== pyrG (CTP synthase), Acinetobacter baumannii ==

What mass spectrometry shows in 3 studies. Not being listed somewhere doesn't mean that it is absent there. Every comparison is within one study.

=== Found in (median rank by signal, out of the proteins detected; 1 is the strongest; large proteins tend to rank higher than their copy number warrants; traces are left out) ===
- cultured cells; #230 of 1800 (3 studies, 150 to 450)

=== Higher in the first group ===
- surA skp degP triple knockout vs wild type, in whole-cell lysates of Acinetobacter baumannii AB5075 grown in LB: 1.7× (n=3)
- surA skp degP triple knockout vs wild type, in membrane fractions of Acinetobacter baumannii AB5075 grown in LB: quantified only in triple knockout (n=3)